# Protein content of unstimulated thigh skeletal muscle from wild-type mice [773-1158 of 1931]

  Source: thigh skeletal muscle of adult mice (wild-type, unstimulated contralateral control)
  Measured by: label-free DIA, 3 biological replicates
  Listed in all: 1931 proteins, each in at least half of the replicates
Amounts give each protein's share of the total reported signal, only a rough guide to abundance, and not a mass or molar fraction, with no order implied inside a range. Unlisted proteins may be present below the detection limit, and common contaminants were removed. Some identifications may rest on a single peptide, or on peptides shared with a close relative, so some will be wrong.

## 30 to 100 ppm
Abcb7 (Iron-sulfur clusters transporter ABCB7, mitochondrial); Abce1 (ATP-binding cassette sub-family E member 1); Acad8 (Isobutyryl-CoA dehydrogenase, mitochondrial); Acad9 (Complex I assembly factor ACAD9, mitochondrial); Acadsb (Short/branched chain specific acyl-CoA dehydrogenase, mitochondrial); Actn1 (Alpha-actinin-1); Actr1a (Alpha-centractin); Adk (Adenosine kinase); Ahsa1 (Activator of 90 kDa heat shock protein ATPase homolog 1); Akr7a2 (Aflatoxin B1 aldehyde reductase member 2); Aldh1a1 (Aldehyde dehydrogenase 1A1); Aldh5a1 (Succinate-semialdehyde dehydrogenase, mitochondrial); Aldh7a1 (Alpha-aminoadipic semialdehyde dehydrogenase); Apoa2 (Apolipoprotein A-II); Apoa4 (Apolipoprotein A-IV); Atp1b2 (Sodium/potassium-transporting ATPase subunit beta-2); Auh (Methylglutaconyl-CoA hydratase, mitochondrial).
Bckdk (Branched-chain alpha-ketoacid dehydrogenase kinase); Bcl2l13 (Bcl-2-like protein 13); Blvra (Biliverdin reductase A); Bpgm (Bisphosphoglycerate mutase); Bphl (Serine hydrolase BPHL); Capn2 (Calpain-2 catalytic subunit); Cav3 (Caveolin-3); Cbr4 (3-oxoacyl-[acyl-carrier-protein] reductase); Cct3 (T-complex protein 1 subunit gamma); Cct7 (T-complex protein 1 subunit eta); Cenpv (Centromere protein V); Ces1d (Carboxylesterase 1D); Chchd2 (Coiled-coil-helix-coiled-coil-helix domain-containing protein 2); Cilp (Cartilage intermediate layer protein 1); Clybl (Citramalyl-CoA lyase, mitochondrial); Cnpy2 (Protein canopy homolog 2); Col5a2 (Collagen alpha-2(V) chain).
Cops2 (COP9 signalosome complex subunit 2); Cops3 (COP9 signalosome complex subunit 3); Coq6 (Ubiquinone biosynthesis monooxygenase COQ6, mitochondrial); Coq7 (NADPH-dependent 3-demethoxyubiquinone 3-hydroxylase, mitochondrial); Coro6 (Coronin-6); Cox7a2 (Cytochrome c oxidase subunit 7A2, mitochondrial); Cyb5b (Cytochrome b5 type B); Cyb5r1 (NADH-cytochrome b5 reductase 1); Cyb5r3 (NADH-cytochrome b5 reductase 3); Cyrib (CYFIP-related Rac1 interactor B); Ddb1 (DNA damage-binding protein 1); Ddx6 (Probable ATP-dependent RNA helicase DDX6); Dhdh (Trans-1,2-dihydrobenzene-1,2-diol dehydrogenase); Dnaja3 (DnaJ homolog subfamily A member 3, mitochondrial); Dnajb4 (DnaJ homolog subfamily B member 4); Dusp3 (Dual specificity protein phosphatase 3); Dynll2 (Dynein light chain 2, cytoplasmic).
Dysf (Dysferlin); Eci2 (Enoyl-CoA delta isomerase 2); Edf1 (Endothelial differentiation-related factor 1); Ehd1 (EH domain-containing protein 1); Ehd4 (EH domain-containing protein 4); Eif1 (Eukaryotic translation initiation factor 1); Eif4g1 (Eukaryotic translation initiation factor 4 gamma 1); Ethe1 (Persulfide dioxygenase ETHE1, mitochondrial); Fabp5 (Fatty acid-binding protein 5); Fahd2a (Oxaloacetate tautomerase Fahd2a, mitochondrial); Fam210a (Protein FAM210A); Flna (Filamin-A); Fn3k (Fructosamine-3-kinase); Fxr1 (RNA-binding protein FXR1); Gc (Vitamin D-binding protein); Gcsh (Glycine cleavage system H protein, mitochondrial); Gdi1 (Rab GDP dissociation inhibitor alpha).
Glod4 (Glyoxalase domain-containing protein 4); Glrx (Glutaredoxin-1); Gpt (Alanine aminotransferase 1); Gpx4 (Phospholipid hydroperoxide glutathione peroxidase GPX4); Gss (Glutathione synthetase); Hacd1 (Very-long-chain (3R)-3-hydroxyacyl-CoA dehydratase 1); Hagh (Hydroxyacylglutathione hydrolase, mitochondrial); Hmgb1 (High mobility group protein B1); Hnrnpa1 (Heterogeneous nuclear ribonucleoprotein A1); Hnrnpd (Heterogeneous nuclear ribonucleoprotein D0); Hnrnpdl (Heterogeneous nuclear ribonucleoprotein D-like); Hnrnpu (Heterogeneous nuclear ribonucleoprotein U); Hsd17b8 ((3R)-3-hydroxyacyl-CoA dehydrogenase); Hsp90aa1 (Heat shock protein HSP 90-alpha); Ide (Insulin-degrading enzyme); Impa1 (Inositol monophosphatase 1); Klhl31 (Kelch-like protein 31).
Kpna3 (Importin subunit alpha-4); Lamb1 (Laminin subunit beta-1); Lap3 (Cytosol aminopeptidase); Lnpk (Endoplasmic reticulum junction formation protein lunapark); Ly6c1 (Lymphocyte antigen 6C1); Mavs (Mitochondrial antiviral-signaling protein); Mlec (Malectin); Mob1b/Mob1a (MOB kinase activator 1B); Msrb3 (Methionine-R-sulfoxide reductase B3, mitochondrial); Mtfp1 (Mitochondrial fission process protein 1); Mthfd1 (C-1-tetrahydrofolate synthase, cytoplasmic); Mtpn (Myotrophin); Mtx2 (Metaxin-2); Myl12b (Myosin regulatory light chain 12B); Myo1c (Unconventional myosin-Ic); Mypn (Myopalladin); Nfu1 (NFU1 iron-sulfur cluster scaffold homolog, mitochondrial).
Nqo2 (Ribosyldihydronicotinamide dehydrogenase [quinone]); Otub1 (Ubiquitin thioesterase OTUB1); Pa2g4 (Proliferation-associated protein 2G4); Pacsin3 (Protein kinase C and casein kinase II substrate protein 3); Pafah1b1 (Platelet-activating factor acetylhydrolase IB subunit beta); Paics (Bifunctional phosphoribosylaminoimidazole carboxylase/phosphoribosylaminoimidazole succinocarboxamide synthetase); Pc (Pyruvate carboxylase, mitochondrial); Pcbp2 (Poly(rC)-binding protein 2); Pdcd5 (Programmed cell death protein 5); Pdp1 ([Pyruvate dehydrogenase [acetyl-transferring]]-phosphatase 1, mitochondrial); Pepd (Xaa-Pro dipeptidase); Pitpna (Phosphatidylinositol transfer protein alpha isoform); Ppm1b (Protein phosphatase 1B); Prkab2 (5'-AMP-activated protein kinase subunit beta-2); Prxl2a (Peroxiredoxin-like 2A); Psma4 (Proteasome subunit alpha type-4); Psma6 (Proteasome subunit alpha type-6).
Psmb5 (Proteasome subunit beta type-5); Psmb6 (Proteasome subunit beta type-6); Psmc1 (26S proteasome regulatory subunit 4); Psmd11 (26S proteasome non-ATPase regulatory subunit 11); Psmd13 (26S proteasome non-ATPase regulatory subunit 13); Psmd14 (26S proteasome non-ATPase regulatory subunit 14); Psmd3 (26S proteasome non-ATPase regulatory subunit 3); Ptms (Parathymosin); Rab5a (Ras-related protein Rab-5A); Rab5c (Ras-related protein Rab-5C); Rpl10a (Large ribosomal subunit protein uL1); Rpl13a (Large ribosomal subunit protein uL13); Rpl21 (Large ribosomal subunit protein eL21); Rpl24 (Large ribosomal subunit protein eL24); Rpl32 (Large ribosomal subunit protein eL32); Rpl37a (Large ribosomal subunit protein eL43); Rpl3l (Large ribosomal subunit protein uL3-like).
Rpl8 (Large ribosomal subunit protein uL2); Rpn2 (Dolichyl-diphosphooligosaccharide--protein glycosyltransferase subunit 2); Rps17 (Small ribosomal subunit protein eS17); Rps27l (Small ribosomal subunit protein eS27-like); S100a6 (Protein S100-A6); Sars1 (Serine--tRNA ligase, cytoplasmic); Scn4b (Sodium channel regulatory subunit beta-4); Serbp1 (SERPINE1 mRNA-binding protein 1); Serpina1e (Alpha-1-antitrypsin 1-5); Sgcd (Delta-sarcoglycan); Skp1 (S-phase kinase-associated protein 1); Slmap (Sarcolemmal membrane-associated protein); Sorbs1 (Sorbin and SH3 domain-containing protein 1); Stbd1 (Starch-binding domain-containing protein 1); Sumo2/Sumo3 (Small ubiquitin-related modifier 2); Sypl1 (Synaptophysin-like protein 1); Szt2 (KICSTOR complex protein SZT2).
Tagln2 (Transgelin-2); Tcp1 (T-complex protein 1 subunit alpha); Tfam (Transcription factor A, mitochondrial); Tfg (TFG protein); Thbs4 (Thrombospondin-4); Timm8a2/Timm8a1 (Putative mitochondrial import inner membrane translocase subunit Tim8 A-B); Tmed10 (Transmembrane emp24 domain-containing protein 10); Tmem11 (Transmembrane protein 11, mitochondrial); Trap1 (Heat shock protein 75 kDa, mitochondrial); Trim54 (Tripartite motif-containing protein 54); Tst (Thiosulfate sulfurtransferase); Tubb5 (Tubulin beta-5 chain); Twf2 (Twinfilin-2); Txnl1 (Thioredoxin-like protein 1); Ube2k (Ubiquitin-conjugating enzyme E2 K); Vars1 (Valine--tRNA ligase); Vwa8 (von Willebrand factor A domain-containing protein 8).
Wars1 (Tryptophan--tRNA ligase, cytoplasmic); Xirp1 (Xin actin-binding repeat-containing protein 1); Xpnpep1 (Xaa-Pro aminopeptidase 1).

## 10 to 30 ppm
Abcb8 (Mitochondrial potassium channel ATP-binding subunit); Abcf2 (ATP-binding cassette sub-family F member 2); Acot9 (Acyl-coenzyme A thioesterase 9, mitochondrial); Actr3 (Actin-related protein 3); Acyp1 (Acylphosphatase-1); Adprh (ADP-ribosylhydrolase ARH1); Adprhl1 (Inactive ADP-ribosyltransferase ARH2); Afg3l2 (Mitochondrial inner membrane m-AAA protease component AFG3L2); Ahnak2 (AHNAK nucleoprotein 2); Aimp1 (Aminoacyl tRNA synthase complex-interacting multifunctional protein 1); Ak2 (Adenylate kinase 2, mitochondrial); Akt1s1 (Proline-rich AKT1 substrate 1); Alad (Delta-aminolevulinic acid dehydratase); Anp32a (Acidic leucine-rich nuclear phosphoprotein 32 family member A); Anxa3 (Annexin A3); Apip (Methylthioribulose-1-phosphate dehydratase); Apoh (Beta-2-glycoprotein 1); Aprt (Adenine phosphoribosyltransferase); Arl8b (ADP-ribosylation factor-like protein 8B).
Arpc4 (Actin-related protein 2/3 complex subunit 4); Arpc5l (Actin-related protein 2/3 complex subunit 5-like protein); Art3 (Ecto-ADP-ribosyltransferase 3); Atad1 (Outer mitochondrial transmembrane helix translocase); Atox1 (Copper transport protein ATOX1); Atp1a1 (Sodium/potassium-transporting ATPase subunit alpha-1); Blmh (Bleomycin hydrolase); Bpnt2 (Golgi-resident adenosine 3',5'-bisphosphate 3'-phosphatase); Camk2g (Calcium/calmodulin-dependent protein kinase type II subunit gamma); Capn3 (Calpain-3); Capza1 (F-actin-capping protein subunit alpha-1); Cast (Calpastatin); Cat (Catalase); Cbx3/Cbx1 (Chromobox protein homolog 3); Cct2 (T-complex protein 1 subunit beta); Cct5 (T-complex protein 1 subunit epsilon); Cct6a (T-complex protein 1 subunit zeta); Cdc37 (Hsp90 co-chaperone Cdc37); Cdv3 (Protein CDV3).
Cilp2 (Cartilage intermediate layer protein 2); Clic5 (Chloride intracellular channel protein 5); Col3a1 (Collagen alpha-1(III) chain); Comt (Catechol O-methyltransferase); Cops4 (COP9 signalosome complex subunit 4); Cops6 (COP9 signalosome complex subunit 6); Ctsb (Cathepsin B); Cul5 (Cullin-5); Czib (CXXC motif containing zinc binding protein); Dag1 (Dystroglycan 1); Ddost (Dolichyl-diphosphooligosaccharide--protein glycosyltransferase 48 kDa subunit); Ddx1 (ATP-dependent RNA helicase DDX1); Ddx17/Ddx5 (Probable ATP-dependent RNA helicase DDX17); Dglucy (D-glutamate cyclase, mitochondrial); Dnaja4 (DnaJ homolog subfamily A member 4); Dpp3 (Dipeptidyl peptidase 3); Dpt (Dermatopontin); Dpysl2 (Dihydropyrimidinase-related protein 2); Dtna (Dystrobrevin alpha).
Ecpas (Proteasome adapter and scaffold protein ECM29); Eif3j1 (Eukaryotic translation initiation factor 3 subunit J-A); Eif4a1 (Eukaryotic initiation factor 4A-I); Eif4b (Eukaryotic translation initiation factor 4B); Eml1 (Echinoderm microtubule-associated protein-like 1); Epm2a (Laforin); Erh (Enhancer of rudimentary homolog); Fech (Ferrochelatase, mitochondrial); Fus (RNA-binding protein FUS); Fxn (Frataxin, mitochondrial); G3bp1 (Ras GTPase-activating protein-binding protein 1); Gfm1 (Elongation factor G, mitochondrial); Gnai2 (Guanine nucleotide-binding protein G(i) subunit alpha-2); Gnas (Guanine nucleotide-binding protein G(s) subunit alpha isoforms XLas); Gsk3b (Glycogen synthase kinase-3 beta); Gstz1 (Maleylacetoacetate isomerase); H2az1/H2az2 (Histone H2A.Z); Hdgf (Hepatoma-derived growth factor); Hdhd5 (Haloacid dehalogenase-like hydrolase domain-containing 5).
Higd1a (HIG1 domain family member 1A, mitochondrial); Hnrnpab (Heterogeneous nuclear ribonucleoprotein A/B); Hnrnpc (Heterogeneous nuclear ribonucleoproteins C1/C2); Hnrnph1 (Heterogeneous nuclear ribonucleoprotein H); Hnrnpm (Heterogeneous nuclear ribonucleoprotein M); Hrc (Histidine rich calcium binding protein, isoform CRA_a); Hsdl2 (Hydroxysteroid dehydrogenase-like protein 2); Hspb3 (Heat shock protein beta-3); Ighg2c (Immunoglobulin heavy constant gamma 2C); Ilk (Scaffold protein ILK); Isg15 (Ubiquitin-like protein ISG15); Itgb1 (Integrin beta-1); Kars1 (Lysine--tRNA ligase); Kyat1 (Kynurenine--oxoglutarate transaminase 1); Kyat3 (Kynurenine--oxoglutarate transaminase 3); L2hgdh (L-2-hydroxyglutarate dehydrogenase, mitochondrial); Lamp1 (Lysosome-associated membrane glycoprotein 1); Lcmt1 (Leucine carboxyl methyltransferase 1); Lmnb1 (Lamin-B1).
Lta4h (Leukotriene A-4 hydrolase); Lypla2 (Acyl-protein thioesterase 2); Map1lc3b (Microtubule-associated protein 1 light chain 3 beta); Mapk14 (Mitogen-activated protein kinase 14); Mapt (Microtubule-associated protein tau); Mars1 (Methionine--tRNA ligase, cytoplasmic); Mccc2 (Methylcrotonoyl-CoA carboxylase beta chain, mitochondrial); Mcee (Methylmalonyl-CoA epimerase, mitochondrial); Mcpt4 (Mast cell protease 4); Mcts1 (Malignant T-cell-amplified sequence 1); Mfap5 (Microfibrillar-associated protein 5); Mrps34 (Small ribosomal subunit protein mS34); Msi2 (RNA-binding protein Musashi homolog 2); Msn (Moesin); Mtch1 (Mitochondrial carrier homolog 1); Myh11 (Myosin-11); Nars1 (Asparagine--tRNA ligase, cytoplasmic); Nek7 (Serine/threonine-protein kinase Nek7); Nexn (Nexilin).
Nid2 (Nidogen-2); Nploc4 (Nuclear protein localization protein 4 homolog); Opa1 (Dynamin-like GTPase OPA1, mitochondrial); Oplah (5-oxoprolinase); Pafah1b2 (Platelet-activating factor acetylhydrolase IB subunit alpha2); Pdcd6 (Programmed cell death protein 6); Pdk1 ([Pyruvate dehydrogenase (acetyl-transferring)] kinase isozyme 1, mitochondrial); Perm1 (PGC-1 and ERR-induced regulator in muscle protein 1); Pgd (6-phosphogluconate dehydrogenase, decarboxylating); Pkia (cAMP-dependent protein kinase inhibitor alpha); Pmm2 (Phosphomannomutase 2); Pon3 (Serum paraoxonase/lactonase 3); Ppa2 (Inorganic pyrophosphatase 2, mitochondrial); Ppp1r12b (Protein phosphatase 1 regulatory subunit 12B); Ppp1r1a (Protein phosphatase 1 regulatory subunit 1A); Ppp1r2 (Protein phosphatase inhibitor 2); Ppp1r7 (Protein phosphatase 1 regulatory subunit 7); Ppp3r1 (Calcineurin subunit B type 1); Prkar1a (cAMP-dependent protein kinase type I-alpha regulatory subunit).
Prmt1 (Protein arginine N-methyltransferase 1); Prps1 (Ribose-phosphate pyrophosphokinase 1); Prune1 (Exopolyphosphatase PRUNE1); Prxl2b (Prostamide/prostaglandin F synthase); Psap (Prosaposin); Psma2 (Proteasome subunit alpha type-2); Psmb4 (Proteasome subunit beta type-4); Psmc4 (26S proteasome regulatory subunit 6B); Psmd12 (26S proteasome non-ATPase regulatory subunit 12); Psmd6 (26S proteasome non-ATPase regulatory subunit 6); Psmd7 (26S proteasome non-ATPase regulatory subunit 7); Psmd8 (26S proteasome non-ATPase regulatory subunit 8); Psmd9 (26S proteasome non-ATPase regulatory subunit 9); Psme1 (Proteasome activator complex subunit 1); Ptges2 (Prostaglandin E synthase 2); Ptgr2 (Prostaglandin reductase 2); Ptrh2 (Peptidyl-tRNA hydrolase 2, mitochondrial); Pura (Transcriptional activator protein Pur-alpha); Pyurf (Protein preY, mitochondrial).
Qars1 (Glutamine--tRNA ligase); Rad23b (UV excision repair protein RAD23 homolog B); Rala (Ras-related protein Ral-A); Rangap1 (Ran GTPase-activating protein 1); Retreg1 (Reticulophagy regulator 1); Rpl10 (Large ribosomal subunit protein uL16); Rpl28 (Large ribosomal subunit protein eL28); Rpl30 (Large ribosomal subunit protein eL30); Rpl35 (Large ribosomal subunit protein uL29); Rps11 (Small ribosomal subunit protein uS17); Rps12 (Small ribosomal subunit protein eS12); Rps15 (Small ribosomal subunit protein uS19); Rps23 (Small ribosomal subunit protein uS12); Sar1a (Small COPII coat GTPase SAR1A); Sccpdh (Saccharopine dehydrogenase-like oxidoreductase); Scn11a (Sodium channel protein type 11 subunit alpha); Scp2 (Sterol carrier protein 2); Sec61g (Protein transport protein Sec61 subunit gamma); Serpinf2 (Alpha-2-antiplasmin).
Serpinh1 (Serpin H1); Sh3kbp1 (SH3 domain-containing kinase-binding protein 1); Shmt2 (Serine hydroxymethyltransferase, mitochondrial); Slc2a4 (Solute carrier family 2, facilitated glucose transporter member 4); Slc44a2 (Choline transporter-like protein 2); Sms (Spermine synthase); Snrpd3 (Small nuclear ribonucleoprotein Sm D3); Spg7 (Mitochondrial inner membrane m-AAA protease component paraplegin); Spryd4 (SPRY domain-containing protein 4); Sptan1 (Spectrin alpha chain, non-erythrocytic 1); Ssbp1 (Single-stranded DNA-binding protein, mitochondrial); Ssr1 (Translocon-associated protein subunit alpha); Ssr4 (Translocon-associated protein subunit delta); St13 (Hsc70-interacting protein); Syncrip (Heterogeneous nuclear ribonucleoprotein Q); Syngr2 (Synaptogyrin-2); Taco1 (Translational activator of cytochrome c oxidase 1); Taldo1 (Transaldolase); Tardbp (TAR DNA-binding protein 43).
Tgfbi (Transforming growth factor-beta-induced protein ig-h3); Timm44 (Mitochondrial import inner membrane translocase subunit TIM44); Timm8b (Mitochondrial import inner membrane translocase subunit Tim8 B); Tln1 (Talin-1); Tmed2 (Transmembrane emp24 domain-containing protein 2); Tmem126a (Transmembrane protein 126A); Tmem256 (Transmembrane protein 256); Tnxb (Tenascin X); Tom1 (Target of Myb1 membrane trafficking protein); Tom1l2 (TOM1-like protein 2); Tomm40 (Mitochondrial import receptor subunit TOM40 homolog); Tpp2 (Tripeptidyl-peptidase 2); Tsn (Translin); Txn2 (Thioredoxin, mitochondrial); Txndc17 (Thioredoxin domain-containing protein 17); Uchl4/Uchl3 (Ubiquitin carboxyl-terminal hydrolase isozyme L4); Ufc1 (Ubiquitin-fold modifier-conjugating enzyme 1); Uso1 (General vesicular transport factor p115); Vamp3/Vamp2 (Vesicle-associated membrane protein 3).
Vkorc1l1 (Vitamin K epoxide reductase complex subunit 1-like protein 1); Vps25 (Vacuolar protein-sorting-associated protein 25); Vtn (Vitronectin); Vwa5a (von Willebrand factor A domain-containing protein 5A).